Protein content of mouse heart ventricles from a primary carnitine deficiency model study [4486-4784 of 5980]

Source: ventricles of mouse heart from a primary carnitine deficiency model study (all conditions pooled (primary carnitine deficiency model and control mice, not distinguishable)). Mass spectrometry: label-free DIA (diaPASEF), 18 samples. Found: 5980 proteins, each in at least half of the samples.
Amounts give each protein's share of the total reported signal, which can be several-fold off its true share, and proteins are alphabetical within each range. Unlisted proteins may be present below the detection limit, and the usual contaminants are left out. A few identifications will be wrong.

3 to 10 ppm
Gene,Accession,Protein name
Abca9,Q8K449,ATP-binding cassette sub-family A member 9
Abr,Q5SSL4,Active breakpoint cluster region-related protein
Abtb3,Q6GQW0,Ankyrin repeat- and BTB/POZ domain-containing protein 3
Ada,P03958,Adenosine deaminase
Adamtsl4,Q80T21,ADAMTS-like protein 4
Ahcyl2,Q68FL4,Putative adenosylhomocysteinase 3
AI182371,A0A2I3BQE1,Expressed sequence AI182371
Akap9,Q70FJ1,A-kinase anchor protein 9
Aktip,Q64362,AKT-interacting protein
Alcam,Q61490,CD166 antigen
Alg14,Q9D081,UDP-N-acetylglucosamine transferase subunit ALG14
Alpk2,Q91ZB0,Alpha-protein kinase 2
Angel2,Q8K1C0,Protein angel homolog 2
Ap3s1,Q9DCR2,AP-3 complex subunit sigma-1
Apba3,O88888,Amyloid-beta A4 precursor protein-binding family A member 3
Apbb1,Q9QXJ1,Amyloid beta precursor protein binding family B member 1
Arap1,Q4LDD4,"Arf-GAP with Rho-GAP domain, ANK repeat and PH domain-containing protein 1"
Arhgap35,Q91YM2,Rho GTPase-activating protein 35
Arhgap5,P97393,Rho GTPase-activating protein 5
Art4,Q9CRA0,Ecto-ADP-ribosyltransferase 4
Asb15,Q8VHS6,Ankyrin repeat and SOCS box protein 15
Atg7,Q9D906,Ubiquitin-like modifier-activating enzyme ATG7
Atp11a,P98197,Phospholipid-transporting ATPase IH
Atp6v1d,P57746,V-type proton ATPase subunit D
Bnip3l,Q9Z2F7,BCL2/adenovirus E1B 19 kDa protein-interacting protein 3-like
C8a,Q8K182,Complement component C8 alpha chain
C8b,Q8BH35,Complement component C8 beta chain
Cactin,Q9CS00,Splicing factor Cactin
Cd55,Q61475,"Complement decay-accelerating factor, GPI-anchored"
Cdkn2aip,Q8BI72,CDKN2A-interacting protein
Ceacam1,P31809,Cell adhesion molecule CEACAM1
Cfap20,Q8BTU1,Cilia- and flagella-associated protein 20
Cggbp1,Q8BHG9,CGG triplet repeat-binding protein 1
Chac2,Q9CQG1,Putative glutathione-specific gamma-glutamylcyclotransferase 2
Chd2,E9PZM4,Chromodomain-helicase-DNA-binding protein 2
Cherp,Q8CGZ0,Calcium homeostasis endoplasmic reticulum protein
Chl1,P70232,Neural cell adhesion molecule L1-like protein
Cnpy4,Q8BQ47,Protein canopy homolog 4
Coa5,Q99M07,Cytochrome c oxidase assembly factor 5
Cpd,O89001,Carboxypeptidase D
Cpsf7,Q8BTV2,Cleavage and polyadenylation specificity factor subunit 7
Crlf3,Q9Z2L7,Cytokine receptor-like factor 3
Crppa,Q5RJG7,D-ribitol-5-phosphate cytidylyltransferase
Cstf2t,Q8C7E9,Cleavage stimulation factor subunit 2 tau variant
Ctdnep1,Q3TP92,CTD nuclear envelope phosphatase 1
Ctsh,P49935,Pro-cathepsin H
Cul4b,A2A432,Cullin-4B
Cux1,P70403,Protein CASP
Ddhd2,Q80Y98,Triacylglycerol hydrolase DDHD2
Ddx39a,Q8VDW0,ATP-dependent RNA helicase DDX39A
Ddx47,Q9CWX9,Probable ATP-dependent RNA helicase DDX47
Dgke,Q9R1C6,Diacylglycerol kinase epsilon
Dhfr,P00375,Dihydrofolate reductase
Dnajb1,Q9QYJ3,DnaJ homolog subfamily B member 1
Dnajc2,P54103,DnaJ homolog subfamily C member 2
Dnajc9,Q91WN1,DnaJ homolog subfamily C member 9
Dnmt1,P13864,DNA (cytosine-5)-methyltransferase 1
Dock7,Q8R1A4,Dedicator of cytokinesis protein 7
Dpp8,Q80YA7,Dipeptidyl peptidase 8
Dpy30,Q99LT0,Protein dpy-30 homolog
Dpysl4,O35098,Dihydropyrimidinase-related protein 4
Dus3l,Q91XI1,tRNA-dihydrouridine(47) synthase [NAD(P)(+)]-like
Dyrk1a,Q61214,Dual specificity tyrosine-phosphorylation-regulated kinase 1A
Ece1,Q4PZA2,Endothelin-converting enzyme 1
Ednra,Q61614,Endothelin-1 receptor
Efnb1,P52795,Ephrin-B1
Ehd3,Q9QXY6,EH domain-containing protein 3
Elmo1,Q8BPU7,Engulfment and cell motility protein 1
Elp5,Q99L85,Elongator complex protein 5
Engase,Q8BX80,Cytosolic endo-beta-N-acetylglucosaminidase
Eny2,Q9JIX0,Transcription and mRNA export factor ENY2
Exoc6,Q8R313,Exocyst complex component 6
Exosc2,Q8VBV3,Exosome complex component RRP4
Exosc4,Q921I9,Exosome complex component RRP41
Exosc6,Q8BTW3,Exosome complex component MTR3
Exosc8,Q9D753,Exosome complex component RRP43
Fam114a1,Q9D281,Protein Noxp20
Fbxo4,Q8CHQ0,F-box only protein 4
Fcsk,Q7TMC8,L-fucose kinase
Fgd4,Q91ZT5,"FYVE, RhoGEF and PH domain-containing protein 4"
Fhod1,Q6P9Q4,FH1/FH2 domain-containing protein 1
Fkbp15,Q6P9Q6,FK506-binding protein 15
Folr2,Q05685,Folate receptor beta
Frg1,P97376,Protein FRG1
Frmd8,Q3UFK8,FERM domain-containing protein 8
Fryl,F8VQ05,FRY-like transcription coactivator
Fubp3,A2AJ72,Far upstream element (FUSE)-binding protein 3
Gatad2b,Q8VHR5,Transcriptional repressor p66-beta
Gdpgp1,Q3TLS3,GDP-D-glucose phosphorylase 1
Gfpt1,P47856,Glutamine--fructose-6-phosphate aminotransferase [isomerizing] 1
Gigyf1,Q99MR1,GRB10-interacting GYF protein 1
Gigyf2,Q6Y7W8,GRB10-interacting GYF protein 2
Glipr2,Q9CYL5,Golgi-associated plant pathogenesis-related protein 1
Gnpnat1,Q9JK38,Glucosamine 6-phosphate N-acetyltransferase
Golga7,Q91W53,Golgin subfamily A member 7
Gorasp1,Q91X51,Golgi reassembly-stacking protein 1
Gpx8,Q9D7B7,Probable glutathione peroxidase 8
Grn,P28798,Progranulin
Gtf3c1,Q8K284,General transcription factor 3C polypeptide 1
Gucy1a2,F8VQK3,Guanylate cyclase
Hbb-b1,P02088,Hemoglobin subunit beta-1
Hdac6,Q9Z2V5,Protein deacetylase HDAC6
Higd1b,Q99JY6,HIG1 domain family member 1B
Hspa14,Q99M31,Heat shock 70 kDa protein 14
Htt,P42859,Huntingtin
Ifi47,Q61635,GTP-binding protein
Ifngr1,P15261,Interferon gamma receptor 1
Iftap,Q9CQI4,Intraflagellar transport-associated protein
Igkv4-63,A0A075B5M1,Immunoglobulin kappa variable 4-63
Inpp4b,Q6P1Y8,"Type II inositol 3,4-bisphosphate 4-phosphatase"
Irak1,Q62406,Interleukin-1 receptor-associated kinase 1
Irf2bp1,Q8R3Y8,Interferon regulatory factor 2-binding protein 1
Itch,Q8C863,E3 ubiquitin-protein ligase Itchy
Itga2b,Q9QUM0,Integrin alpha-IIb
Itgb1bp2,Q9R000,Integrin beta-1-binding protein 2
Itgb3,O54890,Integrin beta-3
Jcad,Q5DTX6,Junctional cadherin 5-associated protein
Jmjd7,P0C872,Bifunctional peptidase and (3S)-lysyl hydroxylase Jmjd7
Kbtbd11,Q8BNW9,Kelch repeat and BTB domain-containing protein 11
Kcnj2,P35561,Inward rectifier potassium channel 2
Kif21a,Q9QXL2,Kinesin-like protein KIF21A
Klhl9,Q6ZPT1,Kelch-like protein 9
Kpna2,P52293,Importin subunit alpha-1
Krt8,P11679,"Keratin, type II cytoskeletal 8"
Kti12,Q9D1R2,Protein KTI12 homolog
Lpcat1,Q3TFD2,Lysophosphatidylcholine acyltransferase 1
Lrch1,P62046,Leucine-rich repeat and calponin homology domain-containing protein 1
Lrrc1,Q80VQ1,Leucine-rich repeat-containing protein 1
Luzp1,Q8R4U7,Leucine zipper protein 1
Mad1l1,Q9WTX8,Mitotic spindle assembly checkpoint protein MAD1
Malsu1,Q9CWV0,Mitochondrial assembly of ribosomal large subunit protein 1
Map3k5,O35099,Mitogen-activated protein kinase kinase kinase 5
Map4k5,Q8BPM2,Mitogen-activated protein kinase kinase kinase kinase 5
Mapkapk3,Q3UMW7,MAP kinase-activated protein kinase 3
Mapkapk5,O54992,MAP kinase-activated protein kinase 5
Mcc,E9PWI3,Mutated in colorectal cancers
Mettl15,Q9DCL4,12S rRNA N(4)-cytidine methyltransferase METTL15
Mgl2,A9XX86,Macrophage galactose N-acetyl-galactosamine specific lectin 2 isoform i
Mgp,P19788,Matrix Gla protein
Micall1,Q8BGT6,MICAL-like protein 1
Micu1,Q8VCX5,"Calcium uptake protein 1, mitochondrial"
Micu3,Q9CTY5,"Calcium uptake protein 3, mitochondrial"
Mknk1,O08605,MAP kinase-interacting serine/threonine-protein kinase 1
Mpp2,Q9WV34,MAGUK p55 subfamily member 2
Mpped2,Q9CZJ0,Metallophosphoesterase MPPED2
Mtfmt,Q9D799,"Methionyl-tRNA formyltransferase, mitochondrial"
Mtpap,Q9D0D3,"Poly(A) RNA polymerase, mitochondrial"
Mvk,Q9R008,Mevalonate kinase
Naa30,Q8CES0,N-alpha-acetyltransferase 30
Nat10,Q8K224,RNA cytidine acetyltransferase
Ncald,Q91X97,Neurocalcin-delta
Ncbp3,Q8BZR9,Nuclear cap-binding protein subunit 3
Nedd1,P33215,Protein NEDD1
Nedd4l,Q8CFI0,E3 ubiquitin-protein ligase NEDD4-like
Nefl,P08551,Neurofilament light polypeptide
Nfyc,P70353,Nuclear transcription factor Y subunit gamma
Nhlrc1,Q8BR37,E3 ubiquitin-protein ligase NHLRC1
Nmnat1,Q9EPA7,Nicotinamide/nicotinic acid mononucleotide adenylyltransferase 1
Nubp2,Q9R061,Cytosolic Fe-S cluster assembly factor NUBP2
Nudt15,Q8BG93,Nucleotide triphosphate diphosphatase NUDT15
Nudt16l1,Q8VHN8,Tudor-interacting repair regulator protein
Nudt17,Q9CWD3,m7GpppN-mRNA hydrolase NUDT17
Nudt18,Q3U2V3,8-oxo-dGDP phosphatase NUDT18
Osbpl2,Q8BX94,Oxysterol-binding protein-related protein 2
Otud7b,B2RUR8,OTU domain-containing protein 7B
P18528,P18528,Ig heavy chain V region 6.96
P33monox,Q9DBN4,Putative monooxygenase p33MONOX
Pabpn1,Q8CCS6,Polyadenylate-binding protein 2
Pacs2,Q3V3Q7,Phosphofurin acidic cluster sorting protein 2
Pank1,Q8K4K6,Pantothenate kinase 1
Pard3,Q99NH2,Partitioning defective 3 homolog
Parp4,E9PYK3,Protein mono-ADP-ribosyltransferase PARP4
Pdk3,Q922H2,"[Pyruvate dehydrogenase (acetyl-transferring)] kinase isozyme 3, mitochondrial"
Pds5b,Q4VA53,Sister chromatid cohesion protein PDS5 homolog B
Pex3,Q9QXY9,Peroxisomal biogenesis factor 3
Phactr4,Q501J7,Phosphatase and actin regulator 4
Phax,Q9JJT9,Phosphorylated adapter RNA export protein
Phka2,Q8BWJ3,"Phosphorylase b kinase regulatory subunit alpha, liver isoform"
Phldb2,Q8K1N2,Pleckstrin homology-like domain family B member 2
Pigt,Q8BXQ2,GPI-anchor transamidase component PIGT
Pik3r4,Q8VD65,Phosphoinositide 3-kinase regulatory subunit 4
Pip4k2a,O70172,Phosphatidylinositol 5-phosphate 4-kinase type-2 alpha
Pkn2,Q8BWW9,Serine/threonine-protein kinase N2
Plcb1,Q9Z1B3,"1-phosphatidylinositol 4,5-bisphosphate phosphodiesterase beta-1"
Plcd3,Q8K2J0,"1-phosphatidylinositol 4,5-bisphosphate phosphodiesterase delta-3"
Plcg2,Q8CIH5,"1-phosphatidylinositol 4,5-bisphosphate phosphodiesterase gamma-2"
Plekha1,Q8BUL6,Pleckstrin homology domain-containing family A member 1
Plpp6,Q9D4F2,Polyisoprenoid diphosphate/phosphate phosphohydrolase PLPP6
Pnkd,Q69ZP3,Probable thioesterase PNKD
Poglut3,G5E897,Protein O-glucosyltransferase 3
Pold2,O35654,DNA polymerase delta subunit 2
Polr2e,Q80UW8,"DNA-directed RNA polymerases I, II, and III subunit RPABC1"
Polr2h,Q923G2,"DNA-directed RNA polymerases I, II, and III subunit RPABC3"
Polrmt,Q8BKF1,"DNA-directed RNA polymerase, mitochondrial"
Ppcdc,Q8BZB2,Phosphopantothenoylcysteine decarboxylase
Ppfibp1,Q8C8U0,Liprin-beta-1
Ppp4c,P97470,Serine/threonine-protein phosphatase 4 catalytic subunit
Prrx1,P63013,Paired mesoderm homeobox protein 1
Ptpn12,P35831,Tyrosine-protein phosphatase non-receptor type 12
Pxmp4,Q9JJW0,Peroxisomal membrane protein 4
Q8BN57,Q8BN57,Protein C3orf33 homolog
Qsox2,Q3TMX7,Sulfhydryl oxidase 2
Rab3d,P35276,Ras-related protein Rab-3D
Rabgef1,Q9JM13,Rab5 GDP/GTP exchange factor
Rac2,Q05144,Ras-related C3 botulinum toxin substrate 2
Ralgapa2,A3KGS3,Ral GTPase-activating protein subunit alpha-2
Ramac,Q9CQY2,RNA guanine-N7 methyltransferase activating subunit
Rap2a,Q80ZJ1,Ras-related protein Rap-2a
Rbmxl1,Q91VM5,"RNA binding motif protein, X-linked-like-1"
Rbp7,Q9EPC5,Retinoid-binding protein 7
Rcor3,Q6PGA0,REST corepressor 3
Rdh11,Q9QYF1,Retinol dehydrogenase 11
Rel,P15307,Proto-oncogene c-Rel
Rfesd,Q8K2P6,Rieske domain-containing protein
Rhbdf1,Q6PIX5,Inactive rhomboid protein 1
Rin3,P59729,Ras and Rab interactor 3
Rnf113a2,Q14B01,Ring finger protein 113A2
Rnf170,Q8CBG9,E3 ubiquitin-protein ligase RNF170
Rnf214,Q8BFU3,RING finger protein 214
RO60,O08848,RNA-binding protein Ro60
Rpp30,O88796,Ribonuclease P protein subunit p30
Rps6kb1,Q8BSK8,Ribosomal protein S6 kinase beta-1
Ryr3,A2AGL3,Ryanodine receptor 3
Saa4,P31532,Serum amyloid A-4 protein
Sardh,Q99LB7,"Sarcosine dehydrogenase, mitochondrial"
Scpep1,Q920A5,Retinoid-inducible serine carboxypeptidase
Scyl2,Q8CFE4,SCY1-like protein 2
Sec23b,Q9D662,Protein transport protein Sec23B
Sec61g,P60060,Protein transport protein Sec61 subunit gamma
Sel1l,Q9Z2G6,Protein sel-1 homolog 1
Selenof,Q9ERR7,Selenoprotein F
Selenow,P63300,Selenoprotein W
Serpine1,P22777,Plasminogen activator inhibitor 1
Serpinf1,P97298,Pigment epithelium-derived factor
Sgce,O70258,Epsilon-sarcoglycan
Sh2d3c,Q9QZS8,SH2 domain-containing protein 3C
Smarcd3,Q6P9Z1,SWI/SNF-related matrix-associated actin-dependent regulator of chromatin subfamily D member 3
Smchd1,Q6P5D8,Structural maintenance of chromosomes flexible hinge domain-containing protein 1
Snap91,Q61548,Clathrin coat assembly protein AP180
Snx13,Q6PHS6,Sorting nexin-13
Snx14,Q8BHY8,Sorting nexin-14
Sort1,Q6PHU5,Sortilin
Sparcl1,P70663,SPARC-like protein 1
Stam2,O88811,Signal transducing adapter molecule 2
Stau2,Q8CJ67,Double-stranded RNA-binding protein Staufen homolog 2
Stk10,O55098,Serine/threonine-protein kinase 10
Stk3,Q9JI10,Serine/threonine-protein kinase 3
Stx18,Q8VDS8,Syntaxin-18
Stxbp5,Q8K400,Syntaxin-binding protein 5
Supt6h,Q62383,Transcription elongation factor SPT6
Sympk,Q80X82,Symplekin
Syn2,Q64332,Synapsin-2
Tab1,Q8CF89,TGF-beta-activated kinase 1 and MAP3K7-binding protein 1
Tanc1,Q0VGY8,Protein TANC1
Tbc1d23,Q8K0F1,TBC1 domain family member 23
Tfeb,Q9R210,Transcription factor EB
Tfip11,Q9ERA6,Tuftelin-interacting protein 11
Tfpi,O54819,Tissue factor pathway inhibitor
Tgtp2/Tgtp1,Q3T9E4,T-cell-specific guanine nucleotide triphosphate-binding protein 2
Thoc5,Q8BKT7,THO complex subunit 5 homolog
Tie1,Q06806,Tyrosine-protein kinase receptor Tie-1
Tmcc1,Q69ZZ6,Transmembrane and coiled-coil domains protein 1
Tmem192,Q9CXT7,Transmembrane protein 192
Tmem245,B1AZA5,Transmembrane protein 245
Tmem263,Q9DAM7,Transmembrane protein 263
Tmem63a,Q91YT8,Mechanosensitive cation channel TMEM63A
Tmem88,Q9D0N8,Transmembrane protein 88
Tmem9b,Q9JJR8,Transmembrane protein 9B
Tpsb2,P21845,Tryptase beta-2
Tra2a,Q6PFR5,Transformer-2 protein homolog alpha
Traf2,P39429,TNF receptor-associated factor 2
Tram1,Q91V04,Translocating chain-associated membrane protein 1
Txlna,Q6PAM1,Alpha-taxilin
Uaca,Q8CGB3,Uveal autoantigen with coiled-coil domains and ankyrin repeats
Ube2j1,Q9JJZ4,Ubiquitin-conjugating enzyme E2 J1
Ube4b,Q9ES00,Ubiquitin conjugation factor E4 B
Ubl7,Q91W67,Ubiquitin-like protein 7
Uevld,Q3U1V6,Ubiquitin-conjugating enzyme E2 variant 3
Usp28,Q5I043,Ubiquitin carboxyl-terminal hydrolase 28
Usp39,Q3TIX9,Ubiquitin carboxyl-terminal hydrolase 39
Usp46,P62069,Ubiquitin carboxyl-terminal hydrolase 46
Vat1l,Q80TB8,Synaptic vesicle membrane protein VAT-1 homolog-like
Vps39,Q8R5L3,Vam6/Vps39-like protein
Vps52,Q8C754,Vacuolar protein sorting-associated protein 52 homolog
Washc5,Q8C2E7,WASH complex subunit 5
Wdr41,Q3UDP0,WD repeat-containing protein 41
Wdr7,Q920I9,WD repeat-containing protein 7
Wdr91,Q7TMQ7,WD repeat-containing protein 91
Wipf3,P0C7L0,WAS/WASL-interacting protein family member 3
Xpo4,Q9ESJ0,Exportin-4
Xrn2,Q9DBR1,5'-3' exoribonuclease 2
Yif1a,Q91XB7,Protein YIF1A
Yif1b,Q9CX30,Protein YIF1B
Yrdc,Q3U5F4,Threonylcarbamoyl-AMP synthase
Zmat2,Q9CPW7,Zinc finger matrin-type protein 2
Zmiz1,Q6P1E1,Zinc finger MIZ domain-containing protein 1
Znf326,O88291,DBIRD complex subunit ZNF326
Znf638,Q61464,Zinc finger protein 638
Znfx1,Q8R151,NFX1-type zinc finger-containing protein 1